## Lipid species in untreated human U2OS osteosarcoma cells expressing Dmr-PERK (negative-mode LC-MS)

Human U2OS osteosarcoma cells were engineered to express Dmr-PERK, a PERK kinase that the dimerizer AP20187 can switch on to trigger the integrated stress response. This is the untreated baseline. Lipids were extracted with MTBE and analysed by reversed-phase LC-MS in negative ion mode, which favours anionic and ethanolamine phospholipids.

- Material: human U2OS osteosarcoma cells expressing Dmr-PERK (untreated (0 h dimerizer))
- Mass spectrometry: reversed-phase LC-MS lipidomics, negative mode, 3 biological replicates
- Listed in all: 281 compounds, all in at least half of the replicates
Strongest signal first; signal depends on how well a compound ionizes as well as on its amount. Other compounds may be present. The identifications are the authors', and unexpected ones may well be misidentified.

| Name | Seen in |
| --- | --- |
| PI 18:0_20:4 | 3/3 |
| PE 18:2/18:1 | 3/3 |
| PC 16:0/18:1 | 3/3 |
| PE 18:0/20:4 | 3/3 |
| PI 20:4_18:0 | 3/3 |
| PE P-16:0/20:4 | 3/3 |
| SM 16:1;O2/18:0 | 3/3 |
| PS 18:0_18:1 | 3/3 |
| PE P-16:0/22:4 | 3/3 |
| PG 16:0_18:1 | 3/3 |
| PE P-16:0/22:6 | 3/3 |
| PC 16:0_16:0 | 3/3 |
| PE 20:4/18:1 | 3/3 |
| PE 18:0/16:1 | 3/3 |
| PE 16:0/18:1 | 3/3 |
| PE 18:1/18:1 | 3/3 |
| PE 16:0_18:2 | 3/3 |
| PE 18:0/18:1 | 3/3 |
| PC P-16:0/20:4 | 3/3 |
| PE P-18:1/20:4 | 3/3 |
| PE P-18:0/20:4 | 3/3 |
| PS 18:0_20:4 | 3/3 |
| PC 14:0_16:0 | 3/3 |
| PC 14:0/18:1 | 3/3 |
| PE 20:4/16:0 | 3/3 |
| PC 18:0/20:4 | 3/3 |
| PS 16:0_18:1 | 3/3 |
| PC 16:1_18:1 | 3/3 |
| SM 42:1;O2 | 3/3 |
| PC 16:0/18:2 | 3/3 |
| PC 16:1/18:1 | 3/3 |
| PE P-18:1/22:4 | 3/3 |
| Cer 18:1;O2/24:0 | 3/3 |
| PC 16:0/16:1 | 3/3 |
| PE P-18:1/22:6 | 3/3 |
| PE P-18:0/22:4 | 3/3 |
| PE 18:1_20:4 | 3/3 |
| PG 18:1/18:1 | 3/3 |
| PE 16:0/22:3 | 3/3 |
| PC 18:1/18:0 | 3/3 |
| PC 18:1_18:2 | 3/3 |
| PE 16:0/22:4 | 3/3 |
| PC 16:0_16:1 | 3/3 |
| PC 22:5/16:0 | 3/3 |
| PS 18:0_20:3 | 3/3 |
| PE P-18:0/22:5 | 3/3 |
| PE P-18:1/16:0 | 3/3 |
| PE 20:5/18:0 | 3/3 |
| SM 19:0;O/15:0;O | 3/3 |
| HexCer 18:1;O2/24:0 | 3/3 |
| PI 18:0_18:2 | 3/3 |
| PS 16:0_20:2 | 3/3 |
| Cer 18:1;O2/24:1 | 3/3 |
| PE 16:1/18:1 | 3/3 |
| PI 18:0_20:3 | 3/3 |
| PI 18:0_22:5 | 3/3 |
| Cer 18:1;O2/16:0 | 3/3 |
| PS 18:0_22:4 | 3/3 |
| PI 18:1_20:4 | 3/3 |
| PE 20:3/18:1 | 3/3 |
| PE 18:0/22:5 | 3/3 |
| PI 16:0_20:4 | 3/3 |
| PC 18:0/18:2 | 3/3 |
| PS 18:0_22:5 | 3/3 |
| PE P-16:0/20:5 | 3/3 |
| PE P-16:0/22:3 | 3/3 |
| PE O-18:1/20:3;O | 3/3 |
| PI 18:1_18:1 | 3/3 |
| SM 15:0;O2/19:2 | 3/3 |
| PC 16:0_20:3 | 3/3 |
| HexCer 18:1;O2/16:0 | 3/3 |
| PE P-18:0/18:1 | 3/3 |
| PE 18:0/22:4 | 3/3 |
| PE 20:4/17:0 | 3/3 |
| PE 18:2_18:0 | 3/3 |
| PE 18:0/18:2 | 3/3 |
| PG 22:6/20:3 | 3/3 |
| PI 20:3_20:4 | 3/3 |
| PS 18:1_20:3 | 3/3 |
| PE 22:6/18:0 | 3/3 |
| PI 18:1_16:0 | 3/3 |
| PS 18:0_18:2 | 3/3 |
| PS 17:0_18:1 | 3/3 |
| PI 18:0_18:1 | 3/3 |
| PC 16:0_22:4 | 3/3 |
| PE 18:1/22:6 | 3/3 |
| PE 16:0/20:3 | 3/3 |
| PC 18:0_16:0 | 3/3 |
| PE P-18:1/22:5 | 3/3 |
| PG 22:6_22:6 | 3/3 |
| PE 18:0/20:3 | 3/3 |
| PE 20:2/20:4 | 3/3 |
| PE 16:1/16:0 | 3/3 |
| PS 18:0_22:6 | 3/3 |
| PE O-18:1/20:4;O | 3/3 |
| HexCer 14:1;O3/14:1;O | 3/3 |
| PC 14:0_18:2 | 3/3 |
| PE P-16:0/22:5 | 3/3 |
| PE P-18:0/20:5 | 3/3 |
| LPC 18:0/0:0 | 3/3 |
| PE P-17:0/20:4 | 3/3 |
| PE 16:0/16:1 or PE 14:0/18:1 | 3/3 |
| PE 22:4/18:1 | 3/3 |
| PE 18:1/22:4 | 3/3 |
| SM 32:1;O2 | 3/3 |
| PC 16:0_16:2 | 3/3 |
| PC 22:6/16:0 | 3/3 |
| PG 18:1/16:1 | 3/3 |
| PE 22:6/16:0 | 3/3 |
| PC 16:0/20:5 | 3/3 |
| PE 16:0/22:6 | 3/3 |
| PI 18:0_22:4 | 3/3 |
| PE 17:0_20:4 | 3/3 |
| CL 16:1_18:1_18:1_18:2 | 3/3 |
| LPC 16:0/0:0 | 3/3 |
| SM 45:4;O4 | 3/3 |
| PE O-18:1/22:6;O | 3/3 |
| PI 18:0_16:1 | 3/3 |
| HexCer 14:1;O3/22:6;O | 3/3 |
| PE 17:0/18:1 | 3/3 |
| PI 16:1_18:0 | 3/3 |
| PI 17:0_20:4 | 3/3 |
| SM 33:1;O2 | 3/3 |
| PC 22:5/18:1 | 3/3 |
| PE P-18:1/22:3 | 3/3 |
| PE O-16:0/22:4 | 3/3 |
| SM 18:1;O/24:2;O | 3/3 |
| PE 18:1/22:5 | 3/3 |
| PE P-14:0/22:4 | 3/3 |
| PE P-18:1/20:5 | 3/3 |
| PS 18:1_24:0 | 3/3 |
| CL 16:0_18:1_18:2_20:3 | 3/3 |
| PE P-20:0/20:4 | 3/3 |
| PC P-14:0/20:3 | 3/3 |
| PE O-16:0/22:5 | 3/3 |
| PC 14:0/14:0 | 3/3 |
| SM 36:1;O2 | 3/3 |
| PS 16:1_18:0 | 3/3 |
| PC 18:1/20:3 | 3/3 |
| CL 16:0_18:1_18:1_18:2 | 3/3 |
| PC 16:0_22:6 | 3/3 |
| CL 16:1_18:1_18:2_20:1 | 3/3 |
| PC 18:0/20:3 | 3/3 |
| SM 20:0;O3/14:1 | 3/3 |
| PE 17:1/18:1 | 3/3 |
| PC 14:0_16:1 | 3/3 |
| PC 16:1/18:2 | 3/3 |
| PE P-18:0/22:6 | 3/3 |
| SM 42:2;O2 | 3/3 |
| Cer 18:1;O2/16:1 | 3/3 |
| PE 18:1/20:5 | 3/3 |
| Cer 16:1;O2/18:1 | 3/3 |
| PC 22:4/18:1 | 3/3 |
| PC O-16:0_20:4 | 3/3 |
| Cer 18:1;O2/22:0 | 3/3 |
| PE P-18:1/18:1 | 3/3 |
| HexCer 18:1;O2/16:0;O | 3/3 |
| PS 22:6_18:0 | 3/3 |
| PE 18:2/20:4 | 3/3 |
| PG 22:6_22:5 | 3/3 |
| PC O-16:0_18:1 | 3/3 |
| PE 24:0/18:1 | 3/3 |
| SM 19:0;O/21:1;O | 3/3 |
| PC 18:1_20:5 | 3/3 |
| HexCer 18:0;O3/19:0;O | 3/3 |
| PC 20:4_18:2 | 3/3 |
| PE P-20:1/20:4 | 3/3 |
| PC 16:1/20:4 | 3/3 |
| PE P-16:0/24:5 | 3/3 |
| PE P-18:0/16:0 | 3/3 |
| PC 18:0/20:5 | 3/3 |
| PC 18:0_22:6 | 3/3 |
| PE P-16:0/16:0 | 3/3 |
| CL 16:0_16:1_18:1_18:2 | 3/3 |
| PE O-18:0/22:4 | 3/3 |
| PG 18:0_18:1 | 3/3 |
| PE 15:0/18:1 | 3/3 |
| Cer 18:0;O2/24:1 | 3/3 |
| PE P-16:0/24:4 | 3/3 |
| PE P-16:0/20:3 | 3/3 |
| Cer 18:0;O2/16:0 | 3/3 |
| HexCer 18:1;O2/24:1 | 3/3 |
| Cer 18:0;O2/24:0 | 3/3 |
| PC O-16:0_16:0 | 3/3 |
| PI 16:0_20:3 | 3/3 |
| PI 20:3_16:0 | 3/3 |
| PI 20:3_18:1 | 3/3 |
| PE 20:1/20:4 | 3/3 |
| CL 16:0_16:1_18:2_20:3 | 3/3 |
| PE 20:4/16:1 | 3/3 |
| SM 35:1;O2 | 3/3 |
| PE 20:4/20:1 | 3/3 |
| PI 18:1_20:3 | 3/3 |
| PE O-16:0/20:4 | 3/3 |
| Cer 17:1;O2/24:0 | 3/3 |
| PE 18:0_22:5 | 3/3 |
| PC P-18:0_20:4 | 3/3 |
| PE 16:0/16:0 | 3/3 |
| PE 20:1_18:1 | 3/3 |
| PE 16:0_18:0 | 3/3 |
| PE P-17:0/22:4 | 3/3 |
| PE O-18:0/20:4 | 3/3 |
| PC 18:1/22:6 | 3/3 |
| PC 18:0/22:5 | 3/3 |
| PE P-16:0/18:2 | 3/3 |
| PC P-15:0_20:4 | 3/3 |
| PC 16:1_16:1 | 3/3 |
| PE 20:5/20:1 | 3/3 |
| PE O-18:1/22:5;O or PC 20:5_18:1 | 3/3 |
| PE P-16:0/24:6 | 3/3 |
| PC 16:0/18:3 | 3/3 |
| PE P-16:0/16:1 | 3/3 |
| PC 16:0_17:0 | 3/3 |
| PE 20:3/17:1 | 3/3 |
| Cer 18:1;O2/24:2 | 3/3 |
| PS 16:0_20:3 | 3/3 |
| PI 20:4_20:4 | 3/3 |
| PS 22:4_20:3 | 3/3 |
| PE P-18:0/22:3 | 3/3 |
| LPE 18:0/0:0 | 3/3 |
| PI 22:6_18:0 | 3/3 |
| PE P-15:0/20:4 | 3/3 |
| PC 20:1/20:4 | 3/3 |
| PC 15:0_16:1 | 3/3 |
| PS 18:0_16:0 | 3/3 |
| PC 17:0/20:4 | 3/3 |
| PG 22:5_22:6 | 3/3 |
| PG 20:4_22:6 | 3/3 |
| Cer 18:1;O2/14:0 | 3/3 |
| Cer 16:1;O2/24:0 | 3/3 |
| PE P-18:0/22:1 | 3/3 |
| PI 20:5_18:0 | 3/3 |
| PC O-16:0/16:1 | 3/3 |
| SM 42:0;O2 | 3/3 |
| PE P-17:0/22:5 | 3/3 |
| PC P-16:0/18:1 | 3/3 |
| PE P-16:0/20:1 | 3/3 |
| PI 16:0_18:2 | 3/3 |
| PC 14:0/20:3 | 3/3 |
| PC 17:1_18:1 | 3/3 |
| PC 18:2/20:4 | 3/3 |
| PE 16:0/14:0 | 3/3 |
| PE 20:3/16:0 | 3/3 |
| PI 18:1/18:2 | 3/3 |
| PS 22:4_16:0 | 3/3 |
| PS 16:0_22:4 | 3/3 |
| HexCer 18:1;O3/16:1 | 3/3 |
| SM 20:1;O/24:1;O | 3/3 |
| PC P-14:0/22:4 | 3/3 |
| PG 22:6_22:4 | 3/3 |
| SM 34:0;O3 | 3/3 |
| PE 18:0/22:3 | 3/3 |
| PC 17:0_16:0 | 3/3 |
| SM 35:4;O4 | 3/3 |
| LPE 16:0/0:0 | 3/3 |
| PC P-16:0_16:0 | 3/3 |
| PI 18:1_16:1 | 3/3 |
| PI 20:2_18:0 | 3/3 |
| SM 14:1;O3/20:1 | 3/3 |
| PS 22:5_16:0 | 3/3 |
| PE 18:1/22:0 | 3/3 |
| PE 17:1_20:4 | 3/3 |
| PC 17:0/18:1 | 3/3 |
| PC 19:1/16:0 | 3/3 |
| SM 21:0;O/19:2;O | 3/3 |
| PE P-17:1/20:4 | 3/3 |
| PI 22:5_18:0 | 3/3 |
| PC 22:5_20:4 | 3/3 |
| PC 18:0/22:4 | 3/3 |
| PC P-16:0/22:5 | 3/3 |
| PS 18:0_20:2 | 3/3 |
| PC P-18:1_20:4 | 3/3 |
| PC 16:0_24:6 | 3/3 |
| PS 20:1_18:1 | 3/3 |
| PE P-16:0/17:1 | 3/3 |
| PE P-18:0/20:3 | 3/3 |
| PS 16:0_20:4 | 3/3 |
| PS 18:0_22:3 | 2/3 |
| LPE O-18:0 | 3/3 |
| PC O-18:0_20:4 | 3/3 |
| PG 16:1/18:1 | 3/3 |

The strongest signal is phosphatidylinositol 18:0_20:4, the stearoyl-arachidonoyl species that dominates inositol lipids in mammalian cells. Diacyl and plasmalogen phosphatidylethanolamines are numerous among the top entries, many carrying arachidonate or other polyunsaturated chains. Cardiolipins, which are specific to mitochondrial inner membranes, are detected further down.